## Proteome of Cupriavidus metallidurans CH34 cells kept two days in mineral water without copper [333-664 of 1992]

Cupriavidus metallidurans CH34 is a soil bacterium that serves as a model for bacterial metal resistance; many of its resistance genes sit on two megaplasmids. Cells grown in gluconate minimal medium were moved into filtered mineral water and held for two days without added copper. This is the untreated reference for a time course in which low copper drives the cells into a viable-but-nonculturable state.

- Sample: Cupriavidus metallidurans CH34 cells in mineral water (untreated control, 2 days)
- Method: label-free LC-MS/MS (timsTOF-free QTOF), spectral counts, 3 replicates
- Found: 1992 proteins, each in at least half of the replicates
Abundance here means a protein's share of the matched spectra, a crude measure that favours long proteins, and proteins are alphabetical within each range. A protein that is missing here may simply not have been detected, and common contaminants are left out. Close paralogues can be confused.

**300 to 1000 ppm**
- accB (Acetyl/propionyl-CoA carboxylase,carboxyltransferase subunit)
- accD (Acetyl-coenzyme A carboxylase carboxyl transferase subunit beta)
- acrA (Multidrug efflux system)
- acrB (Efflux pump membrane transporter)
- adk (Adenylate kinase)
- aleB (Ferric alcaligin E)
- argE1 (Acetylornithine deacetylase)
- argH (Argininosuccinate lyase)
- argS (Arginine--tRNA ligase)
- aroB (3-dehydroquinate synthase)
- aroC (Chorismate synthase)
- atoA (Acetyl-CoA:acetoacetyl-CoA transferase, beta subunit)
- atpH (ATP synthase subunit delta)
- bcp (Thioredoxin peroxidase)
- bipA (50S ribosomal subunit assembly factor BipA)
- bph2 (Histone-like DNA-binding protein)
- can (Carbonic anhydrase)
- carA (Carbamoyl-phosphate synthase small chain)
- cbbA2 (Fructose-1,6-bisphosphate aldolase)
- cbbG1 (Glyceraldehyde-3-phosphate dehydrogenase)
- cbbI2 (Ribose-5-phosphate isomerase A)
- cbbJ2 (Triosephosphate isomerase)
- cbbO (Rubisco activation protein)
- ccoN (Cytochrome-c oxidase)
- clpP (ATP-dependent Clp protease proteolytic subunit)
- clpX (ATP-dependent Clp protease ATP-binding subunit ClpX)
- coaD (Phosphopantetheine adenylyltransferase)
- comL (Outer membrane protein assembly factor BamD)
- cpsG (Phosphomannomutase)
- csp (Cold-shock DNA-binding protein family)
- ctpF (Cation-transporting ATPase F)
- cysM (Cysteine synthase)
- cysS (Cysteine--tRNA ligase)
- ddl (D-alanine--D-alanine ligase)
- dfp (Coenzyme A biosynthesis bifunctional protein CoaBC)
- dgt (Deoxyguanosinetriphosphate triphosphohydrolase-like protein)
- dnaX (DNA polymerase III subunit gamma/tau)
- dsbC (Thiol:disulfide interchange protein)
- eda (2-dehydro-3-deoxy-phosphogluconate aldolase)
- edd1 (Phosphogluconate dehydratase)
- elaB (Uncharacterized protein)
- fabD (Malonyl CoA-acyl carrier protein transacylase)
- fabG (3-oxoacyl-[acyl-carrier-protein] reductase)
- fabZ (3-hydroxyacyl-[acyl-carrier-protein] dehydratase FabZ)
- fbp (Peptidyl-prolyl cis-trans isomerase)
- fbp1 (Fructose-1,6-bisphosphatase class 1 1)
- fdhA (Formate dehydrogenase alpha subunit (Fe4S4 domain))
- ffh (Signal recognition particle protein)
- fnrL (Transcriptional regulator (Crp/Fnr family))
- folD (Bifunctional protein FolD)
- frmA (S-(hydroxymethyl)glutathione dehydrogenase)
- frr (Ribosome-recycling factor)
- galU (UTP--glucose-1-phosphate uridylyltransferase)
- gatB (Aspartyl/glutamyl-tRNA(Asn/Gln) amidotransferase subunit B)
- gcdH (Glutaryl-CoA dehydrogenase)
- gcvH (Glycine cleavage system H protein)
- gcvP (Glycine dehydrogenase (decarboxylating))
- glcD2 (Glycolate oxidase subunit GlcD)
- glnB (Regulatory protein P-II for glutamine synthetase)
- glnE (Bifunctional glutamine synthetase adenylyltransferase/adenylyl-removing enzyme)
- glnS (Glutamine--tRNA ligase)
- glpQ (Putative glycerophosphoryl diester phosphodiesterase, periplasmic protein)
- gltJ (Glutamate and aspartate transporter subunit membrane component of ABC superfamily)
- gltX (Glutamate--tRNA ligase)
- gntT (Gluconaat transporter)
- gpmA (2,3-bisphosphoglycerate-dependent phosphoglycerate mutase)
- gpo (Glutathione peroxidase)
- gshB (Glutathione synthetase)
- gspD (General secretory pathway component, cryptic)
- gstI (Glutathione S-transferase)
- hbdA (3-hydroxybutyryl-CoA dehydrogenase)
- hemC (Porphobilinogen deaminase)
- hemE (Uroporphyrinogen decarboxylase)
- hemK1 (Methylase of polypeptide chain release factors)
- hemY (Uncharacterized enzyme of heme biosynthesis)
- hfq (RNA-binding protein Hfq)
- hisB (Imidazoleglycerol-phosphate dehydratase)
- hisC (Histidinol-phosphate aminotransferase)
- hisD (Histidinol dehydrogenase)
- hisZ (ATP phosphoribosyltransferase regulatory subunit)
- hldD (ADP-L-glycero-D-manno-heptose-6-epimerase)
- hoxK (HoxK membrane-bound (NiFe) hydrogenase small subunit (Belongs to CMGI-2))
- hprK (HPr kinase/phosphorylase)
- hpt (Hypoxanthine phosphoribosyltransferase)
- hslU (ATP-dependent protease ATPase subunit HslU)
- hypE1 (Carbamoyl phosphate phosphatase, hydrogenase 3 maturation protein (CMGI-2))
- ilvA (L-threonine dehydratase)
- ilvH (Acetolactate synthase)
- iscS (Cysteine desulfurase IscS)
- kdsB (3-deoxy-manno-octulosonate cytidylyltransferase)
- ldcC (Arginine/lysine/ornithine decarboxylase)
- lemA (LemA like protein)
- lepB (Signal peptidase I)
- leuC (3-isopropylmalate dehydratase large subunit)
- leuD (3-isopropylmalate dehydratase small subunit)
- ligA (DNA ligase)
- livF5 (Leucine/isoleucine/valine transporter subunit, ATP-binding component of ABC superfamily)
- livG1 (Leucine/isoleucine/valine transporter subunit ATP-binding component of ABC superfamily)
- livG5 (Leucine/isoleucine/valine transporter subunit, ATP-binding component of ABC superfamily)
- lpdA2 (Dihydrolipoyl dehydrogenase)
- lptB (Lipopolysaccharide export system ATP-binding protein LptB)
- lptD (LPS-assembly protein LptD)
- lpxA (Acyl-[acyl-carrier-protein]--UDP-N-acetylglucosamine O-acyltransferase)
- ltaA (L-threonine aldolase)
- maiA (Maleylacetoacetate isomerase)
- metB (O-succinylhomoserine sulfhydrylase)
- metC (Cystathionine beta-lyase, PLP-dependent)
- metE (5-methyltetrahydropteroyltriglutamate--homocysteine methyltransferase)
- metF (Methylenetetrahydrofolate reductase)
- metK (S-adenosylmethionine synthase)
- metQ (DL-methionine transporter subunit periplasmic-binding component of ABC superfamily)
- minD (Cell division inhibitor MinD)
- mocA (Aldo/keto oxidoreductase, NADP-binding)
- moeA (Molybdopterin molybdenumtransferase)
- mogA (Molybdochelatase MogA, involved in Moco biosynthesis)
- mrcA (Penicillin-binding protein 1A)
- mrp (Iron-sulfur cluster carrier protein)
- mscL (Large-conductance mechanosensitive channel)
- murA (UDP-N-acetylglucosamine 1-carboxyvinyltransferase)
- murC (UDP-N-acetylmuramate--L-alanine ligase)
- nagZ (Beta-hexosaminidase)
- nrdJ (Vitamin B12-dependent ribonucleotide reductase)
- nuoB (NADH-quinone oxidoreductase subunit B)
- nuoC (NADH-quinone oxidoreductase subunit C)
- nuoI (NADH-quinone oxidoreductase subunit I)
- nuoL (NADH:ubiquinone oxidoreductase, membrane subunit L)
- nusG (Transcription termination/antitermination protein NusG)
- obg (GTPase Obg)
- ohrB (Organic hydroperoxide resistance protein OhrB, 0smC family)
- oxyR (Oxidative stress-inducible genes activator)
- paaF (Enoyl-CoA hydratase-isomerase)
- paaH (3-hydroxybutyryl-CoA dehydrogenase)
- panB (3-methyl-2-oxobutanoate hydroxymethyltransferase)
- parA (ATPase involved in plasmid partitioning ParA)
- patR (Transcriptional regulatory protein with helix-turn-helix motif, Fis-type (Belongs to CMGI-2))
- pcm (L-isoaspartyl protein carboxyl methyltransferase)
- pcnB (Poly(A) polymerase I)
- phaR (Transcriptional regulator of Polyhydroxyalkanoate synthesis (Repressor))
- phcB (Enzyme required for production of the extracellular factor (EF) 3-hydroxypalmitic acid methyl ester (3-OH PAME))
- pheA (Bifunctional chorismate mutase/prephenate dehydratase)
- pheS (Phenylalanine--tRNA ligase alpha subunit)
- phhR (Two component transcriptional regulator, winged helix family)
- phoU (Phosphate-specific transport system accessory protein PhoU)
- pilY1 (PilY1, Type IV fimbrial biogenesis protein (Signal peptide))
- pntB (NAD(P) transhydrogenase subunit beta)
- polA (DNA polymerase I)
- porG (Pyruvate-flavodoxin oxidoreductase)
- ppa (Inorganic pyrophosphatase)
- ppk (Polyphosphate kinase)
- proC (Pyrroline-5-carboxylate reductase)
- prpB (2-methylisocitrate lyase)
- ptb (Phosphate acetyltransferase (Phosphotransacetylase))
- ptsI (Phosphoenolpyruvate-protein phosphotransferase)
- purD (Phosphoribosylamine--glycine ligase)
- purT (Formate-dependent phosphoribosylglycinamide formyltransferase)
- putA (Bifunctional protein PutA)
- pyrC (Dihydroorotase)
- pyrE (Orotate phosphoribosyltransferase)
- pyrF (Orotidine 5'-phosphate decarboxylase)
- pyrR (Bifunctional protein: pyrimidine operon regulatory protein/uracil phosphoribosyltransferase (UPRTase))
- qor (Quinone oxidoreductase, NADPH-dependent)
- rdxB (4Fe-4S ferredoxin, iron-sulfur binding protein)
- rfaE (Fused heptose 7-phosphate kinase heptose 1-phosphate adenyltransferase)
- rfbA (Glucose-1-phosphate thymidylyltransferase)
- rfbB (dTDP-glucose 4,6-dehydratase)
- ribBA (3,4-dihydroxy-2-butanone 4-phosphate synthase)
- ribH (6,7-dimethyl-8-ribityllumazine synthase)
- Rmet_0016 (CBS domain-containing protein)
- Rmet_0020 (Fumarylacetoacetate hydrolase family protein)
- Rmet_0024 (Carboxypeptidase G2 (CPDG2))
- Rmet_0079 (Uncharacterized protein)
- Rmet_0084 (Predicted hydrolase or acyltransferase (Alpha/beta hydrolase superfamily))
- Rmet_0094 (DUF883 domain-containing protein)
- Rmet_0107 (Short-chain dehydrogenase/reductase SDR)
- Rmet_0113 (Enoyl-CoA hydratase/carnithine racemase)
- Rmet_0137 (Copper chaperone PCu(A)C)
- Rmet_0152 (PPK2 domain-containing protein)
- Rmet_0157 (3-deoxy-D-manno-oct-2-ulosonic acid (Kdo) hydroxylase)
- Rmet_0176 (Soluble lytic murein transglycosylase)
- Rmet_0182 (Putative short chain dehydrogenase/reductase SDR, oxidoreductase protein)
- Rmet_0203 (Lipid A deacylase)
- Rmet_0273 (Pirin family protein)
- Rmet_0279 (Probable 2-keto-4-pentenoate hydratase / 2-oxohepta-3-ene-1,7-dioic acid hydratase (Catechol pathway) oxidoreductase protein)
- Rmet_0310 (Putative intracellular protease/amidase/DJ-1/PfpI family)
- Rmet_0356 (Glycoside hydrolase, family 15)
- Rmet_0372 (Import inner membrane translocase, subunit Tim44)
- Rmet_0462 (Permease of the Major Facilitator Superfamily)
- Rmet_0564 (DUF3141 domain-containing protein)
- Rmet_0739 (Acyl-CoA dehydrogenase)
- Rmet_0785 (Probable transcriptional regulatory protein Rmet_0785)
- Rmet_0819 (Putative acyl-CoA transferase/carnitine dehydratase)
- Rmet_0825 (DUF112 domain-containing protein)
- Rmet_0855 (Uncharacterized stress-induced protein)
- Rmet_0880 (Putative outer membrane protein (Porin))
- Rmet_0920 (ABC-type transporter, periplasmic component: HAAT family)
- Rmet_0965 (HTH cro/C1-type domain-containing protein)
- Rmet_0968 (Acyl-CoA dehydrogenase (ACAD))
- Rmet_0972 (Putative aminoglycoside phosphotransferase)
- Rmet_0986 (Putative ATPase, AAA family)
- Rmet_1021 (Uncharacterized protein)
- Rmet_1072 (JmjC domain-containing protein)
- Rmet_1135 (CBS domain-containing protein)
- Rmet_1147 (Short-chain dehydrogenase/reductase SDR)
- Rmet_1150 (TRAP dicarboxylate transporter, DctP subunit)
- Rmet_1157 (Hydrolase, alpha/beta fold family)
- Rmet_1168 (Putative acetyl transferase protein)
- Rmet_1187 (DUF1488 domain-containing protein)
- Rmet_1207 (4Fe-4S ferredoxin, iron-sulfur binding protein)
- Rmet_1209 (ABC transporter-related protein)
- Rmet_1472 (KAP P-loop)
- Rmet_1584 (2-methylaconitate cis-trans isomerase PrpF)
- Rmet_1600 (NAD(P)/FAD-dependent oxidoreductase)
- Rmet_1686 (RND efflux system, outer membrane lipoprotein, NodT)
- Rmet_1704 (Gly-zipper_YMGG domain-containing protein)
- Rmet_1707 (PPK2 domain-containing protein)
- Rmet_1863 (Acyl-CoA synthetase (AMP-forming)/AMP-acid ligase II)
- Rmet_1952 (GCN5-related N-acetyltransferase)
- Rmet_2021 (NADPH-dependent FMN reductase)
- Rmet_2125 (L-carnitine dehydratase/bile acid-inducible protein)
- Rmet_2190 (RNA-binding protein, containing KH domain)
- Rmet_2240 (Uncharacterized protein)
- Rmet_2243 (Uncharacterized protein)
- Rmet_2419 (DUF4845 domain-containing protein)
- Rmet_2494 (DUF2863 family protein)
- Rmet_2512 (Putative endoribonuclease L-PSP (Protein synthesis inhibitor))
- Rmet_2513 (Aminotransferase family protein)
- Rmet_2540 (ABC-type transporter, periplasmic component, probable glutamate and aspartate transporter)
- Rmet_2654 (Alkyl hydroperoxide reductase C)
- Rmet_2657 (DUF3318 domain-containing protein)
- Rmet_2722 (Putative exopolysaccharide chain length determinant protein)
- Rmet_2723 (Polysaccharide biosynthesis protein CapD-type)
- Rmet_2724 (Aminotransferase (DegT/DnrJ/EryC1/StrS-family))
- Rmet_2830 (AAA_23 domain-containing protein)
- Rmet_2861 (Ferredoxin:Oxidoreductase FAD/NAD(P)-binding:Oxidoreductase FAD-binding region)
- Rmet_2899 (Nucleotide-binding protein Rmet_2899)
- Rmet_3069 (Carbohydrate kinase, PfkB family)
- Rmet_3071 (Histone H1-like protein HC2)
- Rmet_3083 (Putative lipoprotein)
- Rmet_3116 (AAA domain-containing protein)
- Rmet_3202 (Uncharacterized protein)
- Rmet_3219 (Carbohydrate-binding family V/XII)
- Rmet_3380 (Ca2+ sensor (EF-Hand superfamily))
- Rmet_3395 (HTH OST-type domain-containing protein)
- Rmet_3421 (DrsE domain-containing protein)
- Rmet_3428 (BON domain-containing protein)
- Rmet_3459 (SPFH domain-containing protein)
- Rmet_3473 (Cytochrome c family protein)
- Rmet_3566 (LysM domain-containing protein)
- Rmet_3590 (Multidrug/solvent efflux outer membrane protein, RND family)
- Rmet_3645 (Carboxymethylenebutenolidase (Dienelactone) hydrolase (DLH))
- Rmet_3665 (M20_dimer domain-containing protein)
- Rmet_3697 (UPF0502 protein Rmet_3697)
- Rmet_3803 (Acyl-CoA dehydrogenase-like protein)
- Rmet_3951 (DUF748 domain-containing protein)
- Rmet_3960 (DUF2252 domain-containing protein)
- Rmet_4170 (NAD-dependent epimerase/dehydratase)
- Rmet_4200 (Lipoprotein)
- Rmet_4373 (Transcriptional regulator, XRE family)
- Rmet_4545 (Short-chain fatty acid transporter)
- Rmet_4563 (HTH-type transcriptional regulator MetR)
- Rmet_4756 (17kDa_Anti_2 domain-containing protein)
- Rmet_4771 (Putative transcriptional regulator of the RpiR family)
- Rmet_4773 (Putative endoribonuclease L-PSP)
- Rmet_4859 (Putative NADH-depentdent flavin oxidoreductase)
- Rmet_4870 (Glutamate carboxypeptidase, metallopeptidase)
- Rmet_4890 (M20_dimer domain-containing protein)
- Rmet_4935 (Putative H-NS histon-like DNA-binding protein)
- Rmet_4988 (Lipoprotein)
- Rmet_5000 (DUF1254 domain-containing protein)
- Rmet_5124 (Phasin domain-containing protein)
- Rmet_5311 (Isochorismatase hydrolase)
- Rmet_5558 (Histone-like DNA-binding protein)
- Rmet_5584 (Transmembrane protein)
- Rmet_5623 (Peptidyl-prolyl cis-trans isomerase)
- Rmet_5664 (DUF3761 domain-containing protein)
- Rmet_5870 (Transcriptional regulator, GntR family)
- Rmet_6090 (Histone-like bacterial DNA-binding protein (Bph2))
- rng (Ribonuclease G)
- rplE (Large ribosomal subunit protein uL5)
- rplI (Large ribosomal subunit protein bL9)
- rplL (Large ribosomal subunit protein bL12)
- rplM (Large ribosomal subunit protein uL13)
- rplN (Large ribosomal subunit protein uL14)
- rplO (Large ribosomal subunit protein uL15)
- rplP (Large ribosomal subunit protein uL16)
- rplQ (Large ribosomal subunit protein bL17)
- rplS (Large ribosomal subunit protein bL19)
- rplT (Large ribosomal subunit protein bL20)
- rplX (Large ribosomal subunit protein uL24)
- rplY (Large ribosomal subunit protein bL25)
- rpmE2 (Large ribosomal subunit protein bL31B)
- rpsH (Small ribosomal subunit protein uS8)
- rpsK (Small ribosomal subunit protein uS11)
- rpsL (Small ribosomal subunit protein uS12)
- rpsT (Small ribosomal subunit protein bS20)
- rpsU1 (Small ribosomal subunit protein bS21A)
- rraA (4-hydroxy-4-methyl-2-oxoglutarate aldolase)
- rsfS (Ribosomal silencing factor RsfS)
- rsuA1 (16S rRNA uridine-516 pseudouridylate synthase)
- sdhC (Succinate dehydrogenase cytochrome b556 subunit)
- secB (Protein-export protein SecB)
- serA2 (D-3-phosphoglycerate dehydrogenase, NAD-binding)
- sohB (Peptidase S49, periplasmic serine protease (ClpP class))
- ssb1 (Single-stranded DNA-binding protein)
- stpA (Histone-like nucleoid-structuring protein HNS-like: transcriptional regulator)
- sun1 (tRNA and rRNA cytosine-C5-methylase)
- tal (Transaldolase)
- thrS (Threonine--tRNA ligase)
- tldD (Peptidase)
- trpA (Tryptophan synthase alpha chain)
- trpB (Tryptophan synthase beta chain)
- trxB (Thioredoxin reductase)
- ttg2 (Putative toluene tolerance family protein)
- ttg2D (ABC-type transporter, auxilary periplasmic component involved in toluene tolerance)
- ubiD (3-octaprenyl-4-hydroxybenzoate carboxy-lyase)
- ubiE (Ubiquinone/menaquinone biosynthesis C-methyltransferase UbiE)
- ubiG (Ubiquinone biosynthesis O-methyltransferase)
- ubiH (2-octaprenyl-6-methoxyphenol hydroxylase, FAD/NAD(P)-binding protein)
- ugd (UDP-glucose 6-dehydrogenase)
- upp (Uracil phosphoribosyltransferase)
- uspA5 (Universal stress protein)
- uspA7 (Universal stress protein)
- uspA8 (Universal stress protein, UspA family)
- ybhB (Phospholipid-binding protein)
- ybjL (Putative transporter)
- ycaC (Isochorismatase hydrolase)
- yceI (Polyprenyl-pyrophosphate binding protein)
- ychF (Ribosome-binding ATPase YchF)
- yggS (Pyridoxal phosphate homeostasis protein)
- yjiA (Cobalamin synthesis protein, P47K (Putative GTPase))
- yjjK (Energy-dependent translational throttle protein EttA)
- zwf (Glucose-6-phosphate 1-dehydrogenase)